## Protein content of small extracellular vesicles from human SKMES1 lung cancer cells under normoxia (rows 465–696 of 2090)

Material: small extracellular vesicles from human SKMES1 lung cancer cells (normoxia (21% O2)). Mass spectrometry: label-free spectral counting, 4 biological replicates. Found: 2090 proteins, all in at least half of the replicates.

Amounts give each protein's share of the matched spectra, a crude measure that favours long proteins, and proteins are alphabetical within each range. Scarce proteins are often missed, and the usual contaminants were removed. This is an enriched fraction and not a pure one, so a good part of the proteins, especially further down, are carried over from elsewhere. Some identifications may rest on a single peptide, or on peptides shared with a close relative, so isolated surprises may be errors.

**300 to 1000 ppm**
ATP-binding cassette sub-family C member 3 (ABCC3) [O15438]
ATP-binding cassette sub-family C member 4 (ABCC4) [O15439]
Abl interactor 1 (ABI1) [Q8IZP0]
Acetyl-CoA carboxylase 1 (ACACA) [Q13085]
Very long-chain specific acyl-CoA dehydrogenase, mitochondrial (ACADVL) [P49748]
Long-chain-fatty-acid--CoA ligase 4 (ACSL4) [O60488]
Actin-like protein 6A (ACTL6A) [O96019]
ADAMTS-like protein 1 (ADAMTSL1) [Q8N6G6]
Aminoacyl tRNA synthase complex-interacting multifunctional protein 2 (AIMP2) [Q13155]
Aldehyde dehydrogenase family 16 member A1 (ALDH16A1) [Q8IZ83]
4-trimethylaminobutyraldehyde dehydrogenase (ALDH9A1) [P49189]
Anoctamin-6 (ANO6) [Q4KMQ2]
AP-2 complex subunit alpha-1 (AP2A1) [O95782]
Amyloid-beta precursor protein (APP) [P05067]
Adenine phosphoribosyltransferase (APRT) [P07741]
ADP-ribosylation factor 6 (ARF6) [P62330]
Rho GDP-dissociation inhibitor 1 (ARHGDIA) [P52565]
Actin-related protein 2/3 complex subunit 3 (ARPC3) [O15145]
Arrestin domain-containing protein 1 (ARRDC1) [Q8N5I2]
Calcium-transporting ATPase type 2C member 1 (ATP2C1) [P98194]
V-type proton ATPase 116 kDa subunit a 1 (ATP6V0A1) [Q93050]
V-type proton ATPase subunit d 1 (ATP6V0D1) [P61421]
V-type proton ATPase subunit B, brain isoform (ATP6V1B2) [P21281]
BAG family molecular chaperone regulator 2 (BAG2) [O95816]
BAG family molecular chaperone regulator 5 (BAG5) [Q9UL15]
B-cell receptor-associated protein 31 (BCAP31) [P51572]
Ribosome biogenesis protein BRX1 homolog (BRIX1) [Q8TDN6]
ADP-ribosyl cyclase/cyclic ADP-ribose hydrolase 2 (BST1) [Q10588]
Carbonic anhydrase 12 (CA12) [O43570]
Calnexin (CANX) [P27824]
Calpain-2 catalytic subunit (CAPN2) [P17655]
Peripheral plasma membrane protein CASK (CASK) [O14936]
CD59 glycoprotein (CD59) [P13987]
Cadherin-2 (CDH2) [P19022]
Charged multivesicular body protein 4b (CHMP4B) [Q9H444]
Charged multivesicular body protein 5 (CHMP5) [Q9NZZ3]
CXADR-like membrane protein (CLMP) [Q9H6B4]
Clathrin light chain A (CLTA) [P09496]
Metal transporter CNNM3 (CNNM3) [Q8NE01]
Collagen alpha-1(VI) chain (COL6A1) [P12109]
Coatomer subunit beta' (COPB2) [P35606]
Plasma membrane ascorbate-dependent reductase CYBRD1 (CYBRD1) [Q53TN4]
Diacylglycerol lipase-beta (DAGLB) [Q8NCG7]
Dynactin subunit 1 (DCTN1) [Q14203]
ATP-dependent RNA helicase DDX3X (DDX3X) [O00571]
Probable ATP-dependent RNA helicase DDX5 (DDX5) [P17844]
Deoxyribose-phosphate aldolase (DERA) [Q9Y315]
DnaJ homolog subfamily B member 1 (DNAJB1) [P25685]
Dihydropyrimidinase-related protein 2 (DPYSL2) [Q16555]
Dihydropyrimidinase-related protein 3 (DPYSL3) [Q14195]
Destrin (DSTN) [P60981]
Cytoplasmic dynein 1 intermediate chain 2 (DYNC1I2) [Q13409]
Cytoplasmic dynein 1 light intermediate chain 2 (DYNC1LI2) [O43237]
Elongation factor 1-delta (EEF1D) [P29692]
Eukaryotic translation initiation factor 2 subunit 3 (EIF2S3) [P41091]
Eukaryotic translation initiation factor 3 subunit M (EIF3M) [Q7L2H7]
Eukaryotic initiation factor 4A-III (EIF4A3) [P38919]
Eukaryotic translation initiation factor 4 gamma 1 (EIF4G1) [Q04637]
Eukaryotic translation initiation factor 5A-1 (EIF5A) [P63241]
Eukaryotic translation initiation factor 5B (EIF5B) [O60841]
Electron transfer flavoprotein subunit alpha, mitochondrial (ETFA) [P13804]
Junctional adhesion molecule A (F11R) [Q9Y624]
Protein FAM3C (FAM3C) [Q92520]
Phenylalanine--tRNA ligase alpha subunit (FARSA) [Q9Y285]
Peptidyl-prolyl cis-trans isomerase FKBP4 (FKBP4) [Q02790]
Formin-like protein 1 (FMNL1) [O95466]
Far upstream element-binding protein 1 (FUBP1) [Q96AE4]
Trifunctional purine biosynthetic protein adenosine-3 (GART) [P22102]
GMP synthase [glutamine-hydrolyzing] (GMPS) [P49915]
Guanine nucleotide-binding protein subunit alpha-11 (GNA11) [P29992]
Guanine nucleotide-binding protein G(i) subunit alpha-1 (GNAI1) [P63096]
Guanine nucleotide-binding protein subunit beta-4 (GNB4) [Q9HAV0]
Guanine nucleotide-binding protein G(I)/G(S)/G(O) subunit gamma-12 (GNG12) [Q9UBI6]
Golgi membrane protein 1 (GOLM1) [Q8NBJ4]
Glypican-6 (GPC6) [Q9Y625]
Glucose-6-phosphate isomerase (GPI) [P06744]
Retinoic acid-induced protein 3 (GPRC5A) [Q8NFJ5]
G-protein coupled receptor family C group 5 member B (GPRC5B) [Q9NZH0]
Progranulin (GRN) [P28799]
Glutathione reductase, mitochondrial (GSR) [P00390]
Glutathione S-transferase Mu 3 (GSTM3) [P21266]
Protein HEG homolog 1 (HEG1) [Q9ULI3]
HLA class I histocompatibility antigen, B alpha chain (HLA-B) [P01889]
Heterogeneous nuclear ribonucleoprotein A1 (HNRNPA1) [P09651]
Heterogeneous nuclear ribonucleoprotein L (HNRNPL) [P14866]
Hypoxanthine-guanine phosphoribosyltransferase (HPRT1) [P00492]
Endoplasmic reticulum chaperone BiP (HSPA5) [P11021]
Serine protease HTRA3 (HTRA3) [P83110]
Insulin-like growth factor 2 mRNA-binding protein 3 (IGF2BP3) [O00425]
Interleukin-13 receptor subunit alpha-2 (IL13RA2) [Q14627]
Interleukin enhancer-binding factor 2 (ILF2) [Q12905]
Integrin alpha-1 (ITGA1) [P56199]
Kinase D-interacting substrate of 220 kDa (KIDINS220) [Q9ULH0]
Importin subunit alpha-1 (KPNA2) [P52292]
Laminin subunit alpha-3 (LAMA3) [Q16787]
Glutathione S-transferase LANCL1 (LANCL1) [O43813]
Leucine--tRNA ligase, cytoplasmic (LARS1) [Q9P2J5]
Low-density lipoprotein receptor (LDLR) [P01130]
Galectin-1 (LGALS1) [P09382]
Prolow-density lipoprotein receptor-related protein 1 (LRP1) [Q07954]
Cation-dependent mannose-6-phosphate receptor (M6PR) [P20645]
Microtubule-actin cross-linking factor 1, isoforms 1/2/3/4/5 (MACF1) [Q9UPN3]
Microtubule-associated protein 1B (MAP1B) [P46821]
DNA replication licensing factor MCM3 (MCM3) [P25205]
DNA replication licensing factor MCM4 (MCM4) [P33991]
DNA replication licensing factor MCM5 (MCM5) [P33992]
Malate dehydrogenase, cytoplasmic (MDH1) [P40925]
MIT domain-containing protein 1 (MITD1) [Q8WV92]
Myelin protein zero-like protein 1 (MPZL1) [O95297]
C-type mannose receptor 2 (MRC2) [Q9UBG0]
Myosin regulatory light chain 12B (MYL12B) [O14950]
Unconventional myosin-XVIIIa (MYO18A) [Q92614]
Nucleosome assembly protein 1-like 1 (NAP1L1) [P55209]
Nucleosome assembly protein 1-like 4 (NAP1L4) [Q99733]
Alpha-soluble NSF attachment protein (NAPA) [P54920]
Protein NDRG3 (NDRG3) [Q9UGV2]
Na(+)/H(+) exchange regulatory cofactor NHE-RF2 (NHERF2) [Q15599]
Protein Niban 1 (NIBAN1) [Q9BZQ8]
Glycylpeptide N-tetradecanoyltransferase 1 (NMT1) [P30419]
Nucleolar protein 58 (NOP58) [Q9Y2X3]
Puromycin-sensitive aminopeptidase (NPEPPS) [P55786]
Neuroplastin (NPTN) [Q9Y639]
NAD(P)H dehydrogenase [quinone] 1 (NQO1) [P15559]
Ornithine aminotransferase, mitochondrial (OAT) [P04181]
Protein disulfide-isomerase (P4HB) [P07237]
Parkinson disease protein 7 (PARK7) [Q99497]
Poly [ADP-ribose] polymerase 1 (PARP1) [P09874]
Poly(rC)-binding protein 1 (PCBP1) [Q15365]
Phosphatidylethanolamine-binding protein 1 (PEBP1) [P30086]
ATP-dependent 6-phosphofructokinase, liver type (PFKL) [P17858]
Profilin-1 (PFN1) [P07737]
Phosphatidylinositol 4-kinase alpha (PI4KA) [J3KN10]
Urokinase-type plasminogen activator (PLAU) [P00749]
Urokinase plasminogen activator surface receptor (PLAUR) [Q03405]
Phospholipase D1 (PLD1) [Q13393]
Pleckstrin homology domain-containing family B member 2 (PLEKHB2) [Q96CS7]
Protein kinase C alpha type (PRKCA) [P17252]
Proteasome activator complex subunit 3 (PSME3) [P61289]
Prostaglandin reductase 1 (PTGR1) [Q14914]
Inactive tyrosine-protein kinase 7 (PTK7) [Q13308]
Pentraxin-related protein PTX3 (PTX3) [P26022]
Transcriptional regulator protein Pur-beta (PURB) [Q96QR8]
Glutamine--tRNA ligase (QARS1) [P47897]
Sulfhydryl oxidase 1 (QSOX1) [O00391]
Ras-related protein Rab-10 (RAB10) [P61026]
Ras-related protein Rab-1A (RAB1A) [P62820]
Ras-related protein Rab-21 (RAB21) [Q9UL25]
Ras-related protein Rab-22A (RAB22A) [Q9UL26]
Ras-related protein Rab-2A (RAB2A) [P61019]
Ras-related protein Rab-34 (RAB34) [Q9BZG1]
Ras-related protein Rab-35 (RAB35) [Q15286]
Ras-related protein Rab-5C (RAB5C) [P51148]
Ras-related C3 botulinum toxin substrate 1 (RAC1) [P63000]
Ras-related protein Rap-1A (RAP1A) [P62834]
Ras-related protein Rap-1b (RAP1B) [P61224]
Ras-related protein Rap-2b (RAP2B) [P61225]
Radixin (RDX) [P35241]
ATP-dependent DNA helicase Q1 (RECQL) [P46063]
Raftlin (RFTN1) [Q14699]
Inactive rhomboid protein 2 (RHBDF2) [Q6PJF5]
Rho-related GTP-binding protein RhoG (RHOG) [P84095]
Ribonuclease inhibitor (RNH1) [P13489]
Protein XRP2 (RP2) [O75695]
Large ribosomal subunit protein uL11 (RPL12) [P30050]
Large ribosomal subunit protein eL14 (RPL14) [P50914]
Large ribosomal subunit protein eL15 (RPL15) [P61313]
Large ribosomal subunit protein eL18 (RPL18) [Q07020]
Large ribosomal subunit protein eL27 (RPL27) [P61353]
Large ribosomal subunit protein uL2 (RPL8) [P62917]
Large ribosomal subunit protein uL6 (RPL9) [P32969]
Large ribosomal subunit protein uL10 (RPLP0) [P05388]
Large ribosomal subunit protein P2 (RPLP2) [P05387]
Small ribosomal subunit protein uS17 (RPS11) [P62280]
Small ribosomal subunit protein eS12 (RPS12) [P25398]
Small ribosomal subunit protein uS15 (RPS13) [P62277]
Small ribosomal subunit protein uS11 (RPS14) [P62263]
Small ribosomal subunit protein eS24 (RPS24) [P62847]
Small ribosomal subunit protein eS7 (RPS7) [P62081]
Small ribosomal subunit protein uS4 (RPS9) [P46781]
Ras-related protein R-Ras (RRAS) [P10301]
Serine--tRNA ligase, cytoplasmic (SARS1) [P49591]
Scavenger receptor class B member 1 (SCARB1) [Q8WTV0]
Syndecan-1 (SDC1) [P18827]
Syndecan-4 (SDC4) [P31431]
Serine incorporator 1 (SERINC1) [Q9NRX5]
Splicing factor 3A subunit 1 (SF3A1) [Q15459]
Splicing factor 3A subunit 3 (SF3A3) [Q12874]
14-3-3 protein sigma (SFN) [P31947]
Solute carrier family 12 member 7 (SLC12A7) [Q9Y666]
Neutral amino acid transporter A (SLC1A4) [P43007]
Sodium-dependent phosphate transporter 1 (SLC20A1) [Q8WUM9]
Proton-coupled zinc antiporter SLC30A1 (SLC30A1) [Q9Y6M5]
Sodium-coupled neutral amino acid symporter 2 (SLC38A2) [Q96QD8]
Sodium-coupled neutral amino acid transporter 5 (SLC38A5) [Q8WUX1]
Choline transporter-like protein 2 (SLC44A2) [Q8IWA5]
Sodium/myo-inositol cotransporter (SLC5A3) [P53794]
SWI/SNF-related matrix-associated actin-dependent regulator of chromatin subfamily A member 5 (SMARCA5) [O60264]
Staphylococcal nuclease domain-containing protein 1 (SND1) [Q7KZF4]
Sorting nexin-17 (SNX17) [Q15036]
Sushi repeat-containing protein SRPX (SRPX) [P78539]
Sushi repeat-containing protein SRPX2 (SRPX2) [O60687]
Single-stranded DNA-binding protein, mitochondrial (SSBP1) [Q04837]
Metalloreductase STEAP3 (STEAP3) [Q658P3]
Stress-induced-phosphoprotein 1 (STIP1) [P31948]
E3 ubiquitin-protein ligase CHIP (STUB1) [Q9UNE7]
Heterogeneous nuclear ribonucleoprotein Q (SYNCRIP) [O60506]
Synaptophysin-like protein 1 (SYPL1) [Q16563]
Transaldolase (TALDO1) [P37837]
Tissue factor pathway inhibitor (TFPI) [P10646]
Transketolase (TKT) [P29401]
Toll-like receptor 2 (TLR2) [O60603]
Transmembrane 9 superfamily member 2 (TM9SF2) [Q99805]
Transmembrane 9 superfamily member 4 (TM9SF4) [Q92544]
Cell cycle control protein 50A (TMEM30A) [Q9NV96]
Tropomyosin alpha-4 chain (TPM4) [P67936]
E3 ubiquitin/ISG15 ligase TRIM25 (TRIM25) [Q14258]
Transcription intermediary factor 1-beta (TRIM28) [Q13263]
E3 ubiquitin-protein ligase TRIM47 (TRIM47) [Q96LD4]
Tsukushi (TSKU) [Q8WUA8]
Tetraspanin-14 (TSPAN14) [Q8NG11]
Tetraspanin-6 (TSPAN6) [O43657]
Tubulin beta-3 chain (TUBB3) [Q13509]
Elongation factor Tu, mitochondrial (TUFM) [P49411]
SUMO-activating enzyme subunit 2 (UBA2) [Q9UBT2]
Ubiquitin-like modifier-activating enzyme 6 (UBA6) [A0AVT1]
Ubiquitin carboxyl-terminal hydrolase 5 (USP5) [P45974]
Vacuolar protein sorting-associated protein 35 (VPS35) [Q96QK1]
Vacuolar protein sorting-associated protein VTA1 homolog (VTA1) [Q9NP79]
NEDD4-like E3 ubiquitin-protein ligase WWP2 (WWP2) [O00308]
Exportin-7 (XPO7) [Q9UIA9]
14-3-3 protein eta (YWHAH) [Q04917]
Palmitoyltransferase ZDHHC5 (ZDHHC5) [Q9C0B5]